Mus musculus Polr2a (DNA-directed RNA polymerase II subunit RPB1) (entries 1 to 195 of 390)

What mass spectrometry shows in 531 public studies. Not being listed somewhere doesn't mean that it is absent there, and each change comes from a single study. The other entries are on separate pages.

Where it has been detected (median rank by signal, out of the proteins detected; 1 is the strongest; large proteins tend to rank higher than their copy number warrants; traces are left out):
- MH22a cells; #140 of 6300 (1 study)
- lymph node T cells; #180 of 7000 (1 study)
- embryo head; #240 of 7400 (1 study)
- colon epithelium (Mus musculus with Citrobacter rodentium); #240 of 6300 (1 study)
- dendritic cells; #75 of 560 (1 study)
- B16-F10 cells; #270 of 7400 (1 study)
- ML-1 cells; #280 of 7000 (1 study)
- B cells; #290 of 6000 (3 studies, 240 to 410)
- B16 cells; #280 of 5600 (1 study)
- mammary xenograft tumor (Homo sapiens with Mus musculus); #370 of 8100 (1 study)
- activated CD4+ T cells; #300 of 4600 (2 studies, 260 to 330)
- T cells; #350 of 6100 (3 studies, 340 to 1200)
- N9 microglia; #350 of 6300 (1 study)
- NSC-34 cells; #360 of 6300 (1 study)
- induced regulatory T cells; #290 of 3800 (1 study)
- LLC cells; #360 of 5500 (1 study)
- cortical neurons (Mus musculus with West Nile virus); #360 of 4800 (1 study)
- spleen B cells; #410 of 5900 (2 studies, 360 to 470)
- E0771 cells; #450 of 6000 (1 study)
- Th2 cells; #500 of 7200 (2 studies, 480 to 510)
- activated B cells; #550 of 7800 (2 studies, 460 to 650)
- spermatogonia; #490 of 5900 (2 studies, 370 to 610)
- blood progenitor cells; #580 of 8300 (1 study)
- somites; #570 of 7500 (1 study)
- anterior presomitic mesoderm; #600 of 7500 (1 study)
- spermatocytes; #580 of 7000 (1 study)
- gastruloids; #500 of 5000 (1 study)
- retinal progenitor cells; #520 of 4700 (1 study)
- bone marrow pro/pre-B cells; #490 of 4200 (1 study)
- naive CD4+ T cells; #450 of 3500 (4 studies, 250 to 910)
- cortical astrocytes; #630 of 6500 (1 study)
- posterior presomitic mesoderm; #680 of 7400 (1 study)
- Hoxb8-derived macrophages; #540 of 4300 (1 study)
- head; #650 of 5800 (1 study)
- naive CD8+ T cells; #590 of 4700 (2 studies, 560 to 630)
- fibroblasts; #720 of 6400 (2 studies, 660 to 770)
- muscle satellite cells; #470 of 2700 (1 study)
- Ba/F3 cells; #640 of 4900 (3 studies, 610 to 800)
- preMegE bone marrow progenitors; #600 of 4200 (1 study)
- neocortex; #670 of 5100 (1 study)
- natural killer cells; #650 of 4600 (1 study)
- colon epithelial cells; #730 of 5800 (4 studies, 270 to 1400)
- spinal cord neural stem cells; #720 of 5400 (1 study)
- MutuDC cells; #790 of 6400 (1 study)
- forebrain; #860 of 7600 (1 study)
- lineage-negative bone marrow cells; #630 of 4000 (1 study)
- Th17 cells; #690 of 4600 (2 studies, 110 to 1300)
- glomeruli; #1000 of 9700 (1 study)
- preCFU-E bone marrow progenitors; #690 of 4400 (1 study)
- bone marrow inflammatory monocytes; #870 of 6700 (1 study)
- activated splenocytes; #760 of 5000 (1 study)
- kidney medullary cells; #720 of 4200 (1 study)
- CD4+ T cells; #870 of 6100 (9 studies, middle half 720 to 1100)
- AML cells; #840 of 5600 (1 study)
- dorsal root ganglion macrophages; #490 of 1900 (1 study)
- cytotoxic T cells; #940 of 6600 (5 studies, 830 to 1000)
- embryonic stem cells; #830 of 5000 (25 studies, middle half 600 to 1100)
- Hoxb8-FL cells; #610 of 2600 (1 study)
- liver sinusoidal endothelial cells; #970 of 6500 (1 study)
- mIMCD-3 cells; #860 of 5100 (2 studies, 480 to 1200)
- iKras PDAC cells; #880 of 5100 (1 study)
- T-cell blasts; #800 of 4100 (1 study)
- peritoneal mast cells; #850 of 4700 (1 study)
- γδT17 cells; #980 of 6100 (1 study)
- thymus; #1100 of 7800 (3 studies, 740 to 1400)
- pluripotent stem cells; #1100 of 7000 (1 study)
- CGR8 cells; #990 of 6000 (1 study)
- alveolar macrophages; #810 of 4000 (1 study)
- spinal cord stem cell cultures; #920 of 4900 (1 study)
- glomerular endothelial cells; #850 of 4000 (1 study)
- blastocyst; #900 of 4300 (4 studies, 820 to 1300)
- mesangial cells; #820 of 3500 (1 study)
- CD8+ T cells; #1100 of 6500 (14 studies, middle half 700 to 1500)
- bone marrow monocytes; #920 of 4100 (1 study)
- preosteoclasts; #1100 of 5600 (1 study)
- C2C12 cells; #1100 of 6100 (2 studies, 230 to 2100)
- lung fibroblasts; #1200 of 7100 (1 study)
- IMG microglial cells; #1300 of 7700 (2 studies, 730 to 2000)
- intestinal crypts; #940 of 3800 (2 studies, 840 to 1000)
- neural retina; #1200 of 6200 (2 studies, 1000 to 1400)
- lung neutrophils; #1000 of 4000 (2 studies, 860 to 1100)
- cortical cultures; #1000 of 4200 (1 study)
- blood basophils; #970 of 3700 (1 study)
- lung tumor; #1100 of 5000 (2 studies, 570 to 1700)
- peritoneal exudate cells; #1100 of 4700 (1 study)
- testis; #1300 of 6600 (6 studies, 510 to 2400)
- liver endothelial cells; #1000 of 4100 (1 study)
- alveolar type 2 cells; #1000 of 3700 (1 study)
- cortical neurons; #1300 of 5800 (6 studies, 420 to 2700)
- neural stem cells; #1100 of 4000 (3 studies, 890 to 1300)
- immortalized macrophages; #1200 of 4900 (1 study)
- CLU177 cells; #1100 of 4100 (1 study)
- microglia; #1300 of 6100 (8 studies, middle half 1200 to 1600)
- Hoxb8 progenitor cells; #1200 of 4800 (1 study)
- Pfa1 cells; #1100 of 4100 (1 study)
- Neuro-2a cells; #1400 of 6900 (3 studies, 1300 to 1500)
- bEnd.3 cells; #1300 of 5600 (1 study)
- NIH-3T3 cells; #1200 of 4900 (7 studies, 810 to 1700)
- marginal zone B cells; #1200 of 4900 (1 study)
- splenic marginal zone B cells; #1200 of 4900 (1 study)
- bone marrow neutrophils; #1100 of 4000 (3 studies, 980 to 1600)
- gastric epithelial cells; #1200 of 4400 (1 study)
- forebrain excitatory neurons; #1200 of 4700 (1 study)
- hepatoma cells; #1700 of 8600 (1 study)
- LM3 cells; #1400 of 5800 (1 study)
- skin fibroblasts; #1300 of 5400 (1 study)
- neural progenitor cells; #1200 of 4600 (2 studies, 1100 to 1400)
- J774A.1 cells; #1400 of 5900 (1 study)
- BV-2 cells; #1400 of 6100 (4 studies, 1200 to 3000)
- RAW264.7 cells; #1400 of 5100 (4 studies, 620 to 2800)
- kidney glomerulus; #1800 of 8800 (1 study)
- primary myoblasts; #1400 of 5000 (2 studies, 980 to 1800)
- spleen; #1600 of 6600 (11 studies, middle half 1100 to 2100)
- ovary; #1600 of 6900 (2 studies, 1000 to 2200)
- KP-1 cells; #1200 of 3600 (1 study)
- podocytes; #1500 of 5500 (2 studies, 1000 to 1900)
- paw skin; #1700 of 6900 (2 studies, 600 to 2700)
- embryonic fibroblasts; #1600 of 5900 (22 studies, middle half 1200 to 2400)
- pre-B cells; #1100 of 3000 (2 studies, 870 to 1400)
- round spermatids; #1600 of 6100 (2 studies, 650 to 2600)
- spinal cord macrophages; #1900 of 8400 (1 study)
- cortical cultures (Mus musculus with Human alphaherpesvirus 1); #1300 of 4100 (1 study)
- cancer-associated fibroblasts; #1600 of 5500 (1 study)
- cortical projection neurons; #810 of 1400 (1 study)
- KPK cells; #1300 of 3700 (1 study)
- ileum; #1700 of 6100 (1 study)
- neuroblastoma tumor; #2000 of 8200 (2 studies, 1500 to 2400)
- dentate gyrus granule cell layer; #1300 of 3700 (1 study)
- retina; #1500 of 4500 (11 studies, middle half 1200 to 1700)
- cortical thymic epithelial cells; #1200 of 2900 (1 study)
- cortical GFP-negative cells; #1400 of 3900 (2 studies, 1200 to 1500)
- cerebral cortex; #1800 of 6700 (6 studies, 1200 to 2900)
- astrocytes; #1800 of 6800 (2 studies, 1700 to 2000)
- muscle stem cells; #1700 of 5900 (2 studies, 1600 to 1900)
- BMA3.1A7 cells; #1700 of 5500 (1 study)
- Pfa1 embryonic fibroblasts; #1000 of 1900 (1 study)
- glomerulus; #1700 of 5100 (4 studies, 1000 to 2500)
- bone marrow-derived macrophages; #1700 of 5600 (10 studies, middle half 1300 to 2400)
- synovial fluid cells; #1300 of 3100 (1 study)
- lung tumor-derived cells; #1000 of 1800 (1 study)
- osteoclasts; #1400 of 3400 (1 study)
- lung adenocarcinoma cells; #1800 of 5500 (1 study)
- Y1 cells; #1400 of 3400 (1 study)
- distal colon; #1800 of 6000 (1 study)
- bone marrow; #1600 of 4400 (4 studies, 1600 to 1900)
- spleen T cells; #1400 of 3300 (1 study)
- hematopoietic progenitor cells; #2000 of 6600 (1 study)
- EpH4 cells; #1000 of 1800 (1 study)
- leukemia stem cells; #1900 of 6100 (2 studies, 1800 to 2100)
- small cell lung cancer cells; #1900 of 5700 (1 study)
- NCU10K cells; #1500 of 3600 (1 study)
- forearm bone; #2000 of 6400 (1 study)
- inhibitory forebrain neurons; #1500 of 3800 (1 study)
- cardiac outflow tract; #2000 of 6200 (1 study)
- hepatocytes; #1800 of 5300 (4 studies, 750 to 2500)
- abscess interface (Mus musculus with Staphylococcus aureus); #1200 of 2200 (1 study)
- proximal colon; #2000 of 5900 (1 study)
- macrophages; #1900 of 5500 (2 studies, 1800 to 1900)
- MEF cells; #1800 of 5100 (1 study)
- femur; #2000 of 6200 (1 study)
- late 2-cell embryo; #1900 of 5200 (2 studies, 1200 to 2600)
- embryonic cerebral cortex; #2100 of 6200 (2 studies, 1500 to 2600)
- kidney abscess (Mus musculus with Staphylococcus aureus); #1200 of 2100 (1 study)
- pelvis; #2100 of 6100 (1 study)
- immortalized bone marrow-derived macrophages; #1800 of 4400 (5 studies, 1400 to 2300)
- LSK hematopoietic stem and progenitor cells; #1100 of 1500 (1 study)
- AML12 cells; #1700 of 4100 (3 studies, 780 to 1800)
- tail tendon; #1300 of 2300 (1 study)
- olfactory bulb; #2000 of 5200 (2 studies, 1800 to 2100)
- small intestine; #2100 of 6000 (2 studies, 1800 to 2400)
- intestinal organoids; #1900 of 4600 (3 studies, 1300 to 2300)
- jejunum; #2300 of 6700 (2 studies, 2200 to 2400)
- pancreatic epithelial cells; #2000 of 5400 (1 study)
- embryo; #2100 of 5400 (2 studies, 670 to 3500)
- tenocytes; #2200 of 6200 (1 study)
- intestinal epithelial cells; #2400 of 7300 (1 study)
- cerebellum; #2200 of 6000 (6 studies, 1700 to 3500)
- GT1-7 cells; #1900 of 4200 (1 study)
- Paneth cells (Mus musculus with Salmonella enterica); #1900 of 4600 (1 study)
- late 1-cell embryo; #2100 of 5200 (2 studies, 1500 to 2800)
- Hoxb8-derived neutrophils; #1800 of 3900 (1 study)
- calvaria; #2000 of 4600 (1 study)
- Paneth cells; #2000 of 4600 (1 study)
- fetal liver HSPCs; #1900 of 3800 (1 study)
- colon; #2400 of 6100 (6 studies, 2000 to 3100)
- colon (Mus musculus with Citrobacter rodentium); #2100 of 4700 (1 study)
- RIL-175 cells; #1300 of 1900 (1 study)
- mini-oocytes; #2400 of 6000 (1 study)
- brown adipose tissue; #2300 of 5600 (6 studies, 1700 to 4100)
- lung; #2400 of 6300 (15 studies, middle half 1700 to 2700)
- splenic red pulp macrophages; #2400 of 6400 (1 study)
- C2C12 myotubes; #1900 of 3800 (3 studies, 1800 to 2800)
- thalamus; #2900 of 8800 (1 study)
- Hepa 1-6 cells; #2700 of 7800 (1 study)
- pancreatic islets; #2600 of 7200 (4 studies, 2000 to 3600)